**Ribosomal protein eL22-like 1 (Rpl22l1) in Mus musculus (entries 1 to 182 of 365)**

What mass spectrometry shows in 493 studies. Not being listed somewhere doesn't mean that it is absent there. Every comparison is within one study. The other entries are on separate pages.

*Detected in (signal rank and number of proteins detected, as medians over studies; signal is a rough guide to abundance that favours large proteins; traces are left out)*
  small cell lung cancer cells — #130 of 5700 (1 study)
  pancreas — #240 of 7000 (3 studies, 160 to 650)
  BMA3.1A7 cells — #230 of 5500 (1 study)
  lung adenocarcinoma cells — #250 of 5500 (1 study)
  head — #390 of 5800 (1 study)
  embryo — #450 of 5700 (1 study)
  Pfa1 cells — #440 of 4100 (1 study)
  AML12 cells — #440 of 4100 (3 studies, 290 to 890)
  IMG microglial cells — #610 of 7700 (2 studies)
  J774A.1 cells — #410 of 3200 (2 studies, 280 to 540)
  anterior presomitic mesoderm — #640 of 7500 (1 study)
  Ba/F3 cells — #530 of 4900 (3 studies, 410 to 660)
  pancreatic epithelial cells — #560 of 5400 (1 study)
  neuroblastoma tumor — #710 of 8200 (2 studies, 710 to 720)
  posterior presomitic mesoderm — #670 of 7400 (1 study)
  forepaw — #470 of 3500 (1 study)
  somites — #700 of 7500 (1 study)
  Paneth cells (Mus musculus with Salmonella enterica) — #550 of 4600 (1 study)
  hematopoietic progenitor cells — #670 of 6600 (1 study)
  EpH4 cells — #390 of 1800 (1 study)
  Paneth cells — #630 of 4600 (1 study)
  immortalized bone marrow-derived macrophages — #640 of 4400 (5 studies, 320 to 800)
  Hoxb8 progenitor cells — #660 of 4800 (1 study)
  Hepa 1-6 cells — #750 of 6100 (2 studies, 320 to 1200)
  J774A.1 cells (Mus musculus with Mycobacterium smegmatis) — #200 of 430 (1 study)
  leukemia stem cells — #750 of 6100 (2 studies, 530 to 970)
  BV-2 cells — #830 of 7100 (2 studies, 390 to 1300)
  neural stem cells — #630 of 4000 (3 studies, 91 to 2000)
  CT26 cells — #460 of 2100 (1 study)
  back skin — #610 of 3600 (1 study)
  iKras PDAC cells — #730 of 5100 (1 study)
  immortalized macrophages — #600 of 3400 (2 studies, 360 to 840)
  paw skin — #860 of 6900 (2 studies, 710 to 1000)
  CD8+ T cells — #810 of 6100 (14 studies, middle half 600 to 940)
  lung tumor-derived cells — #450 of 1800 (1 study)
  kidney medullary cells — #710 of 4200 (1 study)
  retinal progenitor cells — #760 of 4700 (1 study)
  embryonic fibroblasts — #890 of 5300 (22 studies, middle half 640 to 1300)
  fetal liver HSPCs — #760 of 3800 (1 study)
  tenocytes — #1000 of 6200 (1 study)
  gastruloids — #930 of 5000 (1 study)
  cardiac outflow tract — #1000 of 6200 (1 study)
  intestinal crypts — #860 of 4100 (1 study)
  cytotoxic T cells — #1100 of 6600 (5 studies, 660 to 1900)
  bone marrow inflammatory monocytes — #1100 of 6700 (1 study)
  lens — #790 of 3100 (2 studies, 690 to 900)
  spinal cord stem cell cultures — #1000 of 4900 (1 study)
  pancreatic islets — #1100 of 5700 (6 studies, 430 to 2400)
  cardiac endothelial cells — #680 of 2100 (1 study)
  bone marrow — #1200 of 6200 (3 studies, 870 to 2500)
  skin — #1100 of 5500 (2 studies, 890 to 1400)
  primary myoblasts — #1100 of 5000 (2 studies, 500 to 1700)
  LSK hematopoietic stem and progenitor cells — #600 of 1500 (1 study)
  small intestine — #1300 of 6900 (1 study)
  cancer-associated fibroblasts — #1100 of 5500 (1 study)
  activated T cells — #740 of 2300 (1 study)
  mast cells — #1300 of 6600 (1 study)
  embryonic stem cells — #1100 of 4900 (26 studies, middle half 860 to 1600)
  CD4+ T cells — #1300 of 7100 (7 studies, 580 to 3700)
  Pfa1 embryonic fibroblasts — #690 of 1900 (1 study)
  intestinal organoids — #1100 of 4600 (3 studies, 960 to 1700)
  RAW264.7 cells — #1200 of 5300 (3 studies, 750 to 1200)
  peritoneal macrophages — #1400 of 6800 (1 study)
  dorsal root ganglion — #1500 of 7900 (3 studies, 1100 to 3300)
  fibroblasts — #1400 of 6400 (2 studies, 1300 to 1500)
  pluripotent stem cells — #1400 of 7000 (1 study)
  spinal cord macrophages — #1600 of 8400 (1 study)
  granulosa cells — #980 of 3200 (1 study)
  lineage-negative bone marrow cells — #1100 of 4000 (1 study)
  intestine — #1500 of 7600 (3 studies, 1500 to 1700)
  pancreatic cancer organoids — #1300 of 5100 (1 study)
  mammary tumor cells — #920 of 2800 (2 studies, 860 to 990)
  natural killer cells — #1200 of 4600 (2 studies, 460 to 1900)
  embryonic cerebral cortex — #1400 of 6200 (2 studies, 640 to 2200)
  cultured microglia — #1500 of 7000 (1 study)
  CGR8 cells — #1400 of 6000 (1 study)
  Hoxb8-derived macrophages — #1300 of 5100 (2 studies, 720 to 1900)
  macrophages — #1400 of 5500 (2 studies, 600 to 2100)
  forearm bone — #1500 of 6400 (1 study)
  NIH-3T3 cells — #1300 of 4600 (8 studies, middle half 960 to 1500)
  femur — #1500 of 6200 (1 study)
  AML cells — #1400 of 5600 (1 study)
  hippocampal CA pyramidal cell layer — #1200 of 3800 (1 study)
  neural progenitor cells — #1300 of 4600 (2 studies)
  Th2 cells — #1600 of 7200 (2 studies, 1100 to 2200)
  pelvis — #1500 of 6100 (1 study)
  preCFU-E bone marrow progenitors — #1300 of 4400 (1 study)
  MPC3 cells — #980 of 2500 (1 study)
  Renca cells — #600 of 920 (1 study)
  stomach — #1700 of 7700 (3 studies, 1200 to 3400)
  jejunum — #1500 of 5400 (3 studies, 730 to 2100)
  intestinal epithelial cells — #1700 of 7300 (1 study)
  hypothalamus — #1600 of 6700 (4 studies, 740 to 2400)
  small intestine epithelium — #1300 of 4200 (2 studies, 890 to 1700)
  ovary — #1700 of 6900 (2 studies, 120 to 3300)
  bEnd.3 cells — #1500 of 5300 (2 studies, 1100 to 1900)
  T cells — #1700 of 6800 (2 studies, 860 to 2500)
  bone marrow-derived dendritic cells — #1200 of 3200 (1 study)
  blood progenitor cells — #1900 of 8300 (1 study)
  KP-1 cells — #1300 of 3600 (1 study)
  brainstem — #1500 of 5000 (2 studies, 980 to 2000)
  renal proximal tubule cells — #970 of 2000 (1 study)
  epididymal white adipose tissue — #1600 of 5500 (2 studies, 1200 to 2000)
  alveolar macrophages — #1400 of 4000 (1 study)
  ileum — #1700 of 6100 (1 study)
  MEF cells — #1600 of 5100 (1 study)
  skeletal muscle — #1600 of 5100 (4 studies, 1400 to 2200)
  bone marrow monocytes — #1500 of 4100 (1 study)
  dentate gyrus granule cell layer — #1400 of 3700 (1 study)
  kidney glomerulus — #2100 of 8800 (1 study)
  spinal cord neural stem cells — #1700 of 5400 (1 study)
  C2C12 myoblasts — #950 of 1700 (1 study)
  reticulocytes — #1000 of 1900 (1 study)
  mIMCD-3 cells — #1600 of 5100 (2 studies, 720 to 2500)
  spermatogonia — #1800 of 5900 (2 studies, 1500 to 2000)
  T-cell blasts — #1500 of 4100 (1 study)
  naive CD8+ T cells — #1600 of 4700 (2 studies, 1300 to 1900)
  lacrimal gland — #910 of 1500 (1 study)
  pancreatic cancer cells — #2000 of 7100 (1 study)
  RAW264.7 cells (Mus musculus with Streptococcus suis) — #1300 of 2800 (1 study)
  E0771 cells — #1900 of 6000 (1 study)
  LM3 cells — #1900 of 5800 (1 study)
  muscle stem cells — #1900 of 5900 (2 studies, 1400 to 2300)
  3T3-L1 adipocytes — #1200 of 2200 (1 study)
  colon — #1400 of 3400 (9 studies, middle half 1200 to 1600)
  N9 microglia — #2000 of 6300 (1 study)
  cerebellum — #1900 of 6000 (7 studies, 770 to 4700)
  thymus — #2200 of 7800 (3 studies, 1100 to 2300)
  colon crypt stem cells — #1000 of 1600 (1 study)
  calvarial osteoblasts — #1800 of 4800 (1 study)
  visceral adipose tissue — #2400 of 8700 (1 study)
  spinal cord — #1900 of 5300 (2 studies, 1100 to 2700)
  activated splenocytes — #1900 of 5000 (1 study)
  bone marrow pro/pre-B cells — #1700 of 4200 (1 study)
  CLU177 cells — #1700 of 4100 (1 study)
  muscle — #1600 of 3500 (1 study)
  blood basophils — #1700 of 3700 (1 study)
  spleen — #2200 of 6600 (11 studies, middle half 1800 to 3000)
  distal colon — #2200 of 6000 (1 study)
  bone marrow-derived macrophages (Mus musculus with Mycobacterium avium) — #1300 of 2100 (1 study)
  C2C12 myotubes — #1700 of 3700 (4 studies, 230 to 2700)
  KPK cells — #1700 of 3700 (1 study)
  muscle satellite cells — #1500 of 2700 (1 study)
  cecum — #1900 of 4200 (1 study)
  bone marrow-derived macrophages — #2300 of 6200 (8 studies, middle half 1400 to 2900)
  preosteoclasts — #2200 of 5600 (1 study)
  pericytes — #2100 of 5000 (1 study)
  gastric epithelial cells — #2000 of 4400 (1 study)
  Hoxb8-FL cells — #1500 of 2600 (1 study)
  NCU10K cells — #1800 of 3600 (1 study)
  blastocyst — #2000 of 4400 (3 studies, 1200 to 2500)
  reprogrammed hepatocytes — #1900 of 3800 (1 study)
  proximal colon — #2400 of 5900 (1 study)
  heart — #2400 of 5900 (3 studies, 2000 to 3300)
  splenic red pulp macrophages — #2500 of 6400 (1 study)
  sciatic nerve — #2600 of 7000 (3 studies, 2300 to 4100)
  skin fibroblasts — #2300 of 5400 (1 study)
  marginal zone B cells — #2200 of 4900 (1 study)
  lens fiber cells — #1500 of 2300 (1 study)
  splenic marginal zone B cells — #2200 of 4900 (1 study)
  liver — #2300 of 5200 (61 studies, middle half 1700 to 3100)
  osteoclasts — #1900 of 3400 (1 study)
  hepatocytes — #2300 of 5300 (4 studies, 800 to 4400)
  neocortex — #2300 of 5100 (1 study)
  subcutaneous adipose tissue — #3100 of 8700 (1 study)
  preMegE bone marrow progenitors — #2100 of 4200 (1 study)
  lung tumor — #2300 of 5000 (2 studies, 2200 to 2500)
  kidney tubules — #2600 of 6100 (2 studies, 2400 to 2700)
  colon epithelium (Mus musculus with Citrobacter rodentium) — #2600 of 6300 (1 study)
  cortical neurons — #2500 of 5400 (5 studies, 2100 to 3100)
  cortical cultures (Mus musculus with Human alphaherpesvirus 1) — #2200 of 4100 (1 study)
  glomerulus — #2600 of 6100 (3 studies, 630 to 3900)
  naive CD4+ T cells — #2000 of 3500 (2 studies, 1600 to 2400)
  B16-F10 cells — #2900 of 7400 (1 study)
  blood plasma — #1700 of 2400 (1 study)
  Th17 cells — #1900 of 3100 (1 study)
  brain — #2600 of 5800 (24 studies, middle half 2400 to 3300)
  cerebral cortex — #2800 of 6600 (7 studies, 590 to 3800)
  Hoxb8-derived neutrophils — #2200 of 3900 (1 study)
  tibialis anterior muscle — #1900 of 3000 (1 study)
  spleen B cells — #2700 of 5900 (2 studies, 2500 to 3000)
  cortical cultures — #2300 of 4200 (1 study)